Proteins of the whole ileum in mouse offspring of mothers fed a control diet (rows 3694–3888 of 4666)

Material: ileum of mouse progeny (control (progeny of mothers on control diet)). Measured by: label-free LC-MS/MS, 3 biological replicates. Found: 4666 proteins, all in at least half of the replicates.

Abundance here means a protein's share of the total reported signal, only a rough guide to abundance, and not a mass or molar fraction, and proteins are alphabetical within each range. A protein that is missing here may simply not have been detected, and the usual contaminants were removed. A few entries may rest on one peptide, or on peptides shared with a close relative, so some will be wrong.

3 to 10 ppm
gene,protein_id,protein_name
Abcb6,Q9DC29,ATP-binding cassette sub-family B member 6
Adissp,Q9D1K7,Adipose-secreted signaling protein
Afg1l,Q3V384,AFG1-like ATPase
Akap13,E9Q394,A-kinase anchor protein 13
Ampd3,O08739,AMP deaminase 3
Anapc4,Q91W96,Anaphase-promoting complex subunit 4
Ank2,Q8C8R3,Ankyrin-2
Ankmy2,Q3TPE9,Ankyrin repeat and MYND domain-containing protein 2
Antxr2,Q6DFX2,Anthrax toxin receptor 2
Ap1s3,Q7TN05,AP-1 complex subunit sigma-3
Arfip2,Q8K221,Arfaptin-2
Arhgap25,Q8BYW1,Rho GTPase-activating protein 25
Arhgef10l,A2AWP8,Rho guanine nucleotide exchange factor 10-like protein
Atg9a,Q68FE2,Autophagy-related protein 9A
Atp1a2,Q6PIE5,Sodium/potassium-transporting ATPase subunit alpha-2
Atp7a,Q64430,Copper-transporting ATPase 1
Bbs1,Q3V3N7,BBSome complex member BBS1
Bcar3,Q9QZK2,Breast cancer anti-estrogen resistance protein 3 homolog
Bcl7c,O08664,B-cell CLL/lymphoma 7 protein family member C
Bet1,O35623,BET1 homolog
Bpnt2,Q80V26,"Golgi-resident adenosine 3',5'-bisphosphate 3'-phosphatase"
Btnl2,O70355,Butyrophilin-like protein 2
C1qc,Q02105,Complement C1q subcomponent subunit C
Camsap3,Q80VC9,Calmodulin-regulated spectrin-associated protein 3
Ccnk,O88874,Cyclin-K
Cdc73,Q8JZM7,Parafibromin
Cdk18,Q04899,Cyclin-dependent kinase 18
Cdv3,Q4VAA2,Protein CDV3
Ceacam20,Q9D2Z1,Cell adhesion molecule CEACAM20
Ces3a,Q63880,Carboxylesterase 3A
Cgref1,Q8R1U2,Cell growth regulator with EF hand domain protein 1
Champ1,Q8K327,Chromosome alignment-maintaining phosphoprotein 1
Chmp5,Q9D7S9,Charged multivesicular body protein 5
Ciao2a,Q9DCL2,Cytosolic iron-sulfur assembly component 2A
Clcn2,Q9R0A1,Chloride channel protein 2
Clip1,Q922J3,CAP-Gly domain-containing linker protein 1
Clpb,Q60649,Mitochondrial disaggregase
Cnot2,Q8C5L3,CCR4-NOT transcription complex subunit 2
Cog4,Q8R1U1,Conserved oligomeric Golgi complex subunit 4
Col15a1,O35206,Collagen alpha-1(XV) chain
Col6a2,Q02788,Collagen alpha-2(VI) chain
Commd10,Q8JZY2,COMM domain-containing protein 10
Commd3,Q63829,COMM domain-containing protein 3
Cpne2,P59108,Copine-2
Cyp2a4,P15392,Cytochrome P450 2A4
Dapk3,O54784,Death-associated protein kinase 3
Dennd3,A2RT67,DENN domain-containing protein 3
Derl2,Q8BNI4,Derlin-2
Dguok,Q9QX60,"Deoxyguanosine kinase, mitochondrial"
Dimt1,Q9D0D4,Dimethyladenosine transferase
Dip2a,Q8BWT5,Disco-interacting protein 2 homolog A
Dis3l2,Q8CI75,DIS3-like exonuclease 2
Dym,Q8CHY3,Dymeclin
Eef1a2,P62631,Elongation factor 1-alpha 2
Efcab2,Q9CQ46,Dynein regulatory complex protein 8
Emc6,Q9CQW0,ER membrane protein complex subunit 6
Ep300,B2RWS6,Histone acetyltransferase p300
Exog,Q8C163,"Nuclease EXOG, mitochondrial"
Fars2,Q99M01,"Phenylalanine--tRNA ligase, mitochondrial"
Fblim1,Q71FD7,Filamin-binding LIM protein 1
Fkbp15,Q6P9Q6,FK506-binding protein 15
Gca,Q8VC88,Grancalcin
Gcsh,Q91WK5,"Glycine cleavage system H protein, mitochondrial"
Gigyf2,Q6Y7W8,GRB10-interacting GYF protein 2
Gnb4,P29387,Guanine nucleotide-binding protein subunit beta-4
Golim4,Q8BXA1,Golgi integral membrane protein 4
Gpam,Q61586,"Glycerol-3-phosphate acyltransferase 1, mitochondrial"
Gria1,P23818,Glutamate receptor 1
Gusb,P12265,Beta-glucuronidase
Hat1,Q8BY71,Histone acetyltransferase type B catalytic subunit
Hebp1,Q9R257,Heme-binding protein 1
Hpf1,Q8CFE2,Histone PARylation factor 1
Hspb6,Q5EBG6,Heat shock protein beta-6
Ipo11,Q8K2V6,Importin-11
Ireb2,Q811J3,Iron-responsive element-binding protein 2
Itfg1,Q99KW9,T-cell immunomodulatory protein
Itgax,Q9QXH4,Integrin alpha-X
Jchain,P01592,Immunoglobulin J chain
Jph2,Q9ET78,Junctophilin-2
Kcnab2,P62482,Voltage-gated potassium channel subunit beta-2
Klf5,Q9Z0Z7,Krueppel-like factor 5
Krtcap3,Q8K177,Keratinocyte-associated protein 3
Lmf1,Q3U3R4,Lipase maturation factor 1
Lpcat2,Q8BYI6,Lysophosphatidylcholine acyltransferase 2
Lpin2,Q99PI5,Phosphatidate phosphatase LPIN2
Lrrc75a,Q7TSF4,Leucine-rich repeat-containing protein 75A
Lrrc8a,Q80WG5,Volume-regulated anion channel subunit LRRC8A
Macf1,Q9QXZ0,"Microtubule-actin cross-linking factor 1, isoforms 1/2/3/4"
Map1b,P14873,Microtubule-associated protein 1B
Mapk8,Q91Y86,Mitogen-activated protein kinase 8
Mavs,Q8VCF0,Mitochondrial antiviral-signaling protein
Mcat,Q8R3F5,"Malonyl-CoA-acyl carrier protein transacylase, mitochondrial"
Mcee,Q9D1I5,"Methylmalonyl-CoA epimerase, mitochondrial"
Mrpl32,Q9DCI9,Large ribosomal subunit protein bL32m
Mrpl48,Q8JZS9,Large ribosomal subunit protein mL48
Mrpl53,Q9D1H8,Large ribosomal subunit protein mL53
Mrps26,Q80ZS3,Small ribosomal subunit protein mS26
Mrps5,Q99N87,Small ribosomal subunit protein uS5m
Msh6,P54276,DNA mismatch repair protein Msh6
Msi2,Q920Q6,RNA-binding protein Musashi homolog 2
Mta3,Q924K8,Metastasis-associated protein MTA3
Mtif2,Q91YJ5,"Translation initiation factor IF-2, mitochondrial"
Mtrr,Q8C1A3,Methionine synthase reductase
Myef2,Q8C854,Myelin expression factor 2
Nadk,P58058,NAD kinase
Ncf1,Q09014,Neutrophil cytosol factor 1
Nhsl3,A2A7S8,NHS-like protein 3
Nip7,Q9CXK8,60S ribosome subunit biogenesis protein NIP7 homolog
Nsun7,Q14AW5,Putative methyltransferase NSUN7
Nup50,Q9JIH2,Nuclear pore complex protein Nup50
Nxt2,Q3UNA4,NTF2-related export protein 2
Oas1a,P11928,2'-5'-oligoadenylate synthase 1A
Oga,Q9EQQ9,Protein O-GlcNAcase
Oma1,Q9D8H7,"Metalloendopeptidase OMA1, mitochondrial"
Ormdl1,Q921I0,ORM1-like protein 1
P01660,P01660,Ig kappa chain V-III region PC 3741/TEPC 111
P20040,P20040,"H-2 class II histocompatibility antigen, E-Q beta chain"
P4ha1,Q60715,Prolyl 4-hydroxylase subunit alpha-1
Pacs1,Q8K212,Phosphofurin acidic cluster sorting protein 1
Parl,Q5XJY4,"Presenilin-associated rhomboid-like protein, mitochondrial"
Parp12,Q8BZ20,Protein mono-ADP-ribosyltransferase PARP12
Pex11b,Q9Z210,Peroxisomal membrane protein 11B
Pfn2,Q9JJV2,Profilin-2
Pigo,Q9JJI6,"GPI ethanolamine phosphate transferase 3, catalytic subunit"
Pigu,Q8K358,GPI-anchor transamidase component PIGU
Pik3ca,P42337,"Phosphatidylinositol 4,5-bisphosphate 3-kinase catalytic subunit alpha isoform"
Pip4p1,Q3TWL2,"Type 1 phosphatidylinositol 4,5-bisphosphate 4-phosphatase"
Pipox,Q9D826,Peroxisomal sarcosine oxidase
Plek,Q9JHK5,Pleckstrin
Plekhf2,Q91WB4,Pleckstrin homology domain-containing family F member 2
Ppp1r21,Q3TDD9,Protein phosphatase 1 regulatory subunit 21
Ppp2r5b,Q6PD28,Serine/threonine-protein phosphatase 2A 56 kDa regulatory subunit beta isoform
Ppp4r2,Q0VGB7,Serine/threonine-protein phosphatase 4 regulatory subunit 2
Prss30,Q9QYZ9,Serine protease 30
Psmg3,Q9CZH3,Proteasome assembly chaperone 3
Ptdss2,Q9Z1X2,Phosphatidylserine synthase 2
Pxmp2,P42925,Peroxisomal membrane protein 2
Rab43,Q8CG50,Ras-related protein Rab-43
Rab4b,Q91ZR1,Ras-related protein Rab-4B
Ralgapb,Q8BQZ4,Ral GTPase-activating protein subunit beta
Ranbp9,P69566,Ran-binding protein 9
Rap2a,Q80ZJ1,Ras-related protein Rap-2a
Rbm12,Q8R4X3,RNA-binding protein 12
Rbm27,Q5SFM8,RNA-binding protein 27
Rbm5,Q91YE7,RNA-binding protein 5
Reep3,Q99KK1,Receptor expression-enhancing protein 3
Rep15,Q9D7T1,Rab15 effector protein
Retreg2,Q6NS82,Reticulophagy regulator 2
Rhot2,Q8JZN7,Mitochondrial Rho GTPase 2
Ric8a,Q3TIR3,Chaperone Ric-8A
Rnf40,Q3U319,E3 ubiquitin-protein ligase BRE1B
Rusf1,Q91W34,RUS family member 1
S100a13,P97352,Protein S100-A13
Sc5d,O88822,Lathosterol oxidase
Scyl3,Q9DBQ7,Protein-associating with the carboxyl-terminal domain of ezrin
Sdsl,Q8R238,Serine dehydratase-like
Serpina3n,Q91WP6,Serine protease inhibitor A3N
Sh3kbp1,Q8R550,SH3 domain-containing kinase-binding protein 1
Slc22a1,O08966,Solute carrier family 22 member 1
Slc39a9,Q8BFU1,Zinc transporter ZIP9
Slc43a2,Q8CGA3,Large neutral amino acids transporter small subunit 4
Slc4a7,Q8BTY2,Sodium bicarbonate cotransporter 3
Snx17,Q8BVL3,Sorting nexin-17
Sorbs3,Q9R1Z8,Vinexin
Spryd7,Q3TFQ1,SPRY domain-containing protein 7
Sspn,Q62147,Sarcospan
Ssr2,Q9CPW5,Translocon-associated protein subunit beta
Stam2,O88811,Signal transducing adapter molecule 2
Stat2,Q9WVL2,Signal transducer and activator of transcription 2
Stk10,O55098,Serine/threonine-protein kinase 10
Stk39,Q9Z1W9,STE20/SPS1-related proline-alanine-rich protein kinase
Stn1,Q8K2X3,CST complex subunit STN1
Stx16,Q8BVI5,Syntaxin-16
Syngr1,O55100,Synaptogyrin-1
Tapbpl,Q8VD31,Tapasin-related protein
Tff3,Q62395,Trefoil factor 3
Tfip11,Q9ERA6,Tuftelin-interacting protein 11
Thap4,Q6P3Z3,Peroxynitrite isomerase THAP4
Timm17b,Q9Z0V7,Mitochondrial import inner membrane translocase subunit Tim17-B
Tmem132a,Q922P8,Transmembrane protein 132A
Tmem201,A2A8U2,Transmembrane protein 201
Tonsl,Q6NZL6,Tonsoku-like protein
Tor1b,Q9ER41,Torsin-1B
Tprg1l,Q9DBS2,Tumor protein p63-regulated gene 1-like protein
Trim26,Q99PN3,Tripartite motif-containing protein 26
Tspan14,Q8QZY6,Tetraspanin-14
Ube2e3,P52483,Ubiquitin-conjugating enzyme E2 E3
Uchl1,Q9R0P9,Ubiquitin carboxyl-terminal hydrolase isozyme L1
Uevld,Q3U1V6,Ubiquitin-conjugating enzyme E2 variant 3
Uqcc1,Q9CWU6,Ubiquinol-cytochrome c reductase complex assembly factor 1
Usp19,Q3UJD6,Ubiquitin carboxyl-terminal hydrolase 19
Wars2,Q9CYK1,"Tryptophan--tRNA ligase, mitochondrial"
Wbp2,P97765,WW domain-binding protein 2
Wfs1,P56695,Wolframin
Zbtb7a,O88939,Zinc finger and BTB domain-containing protein 7A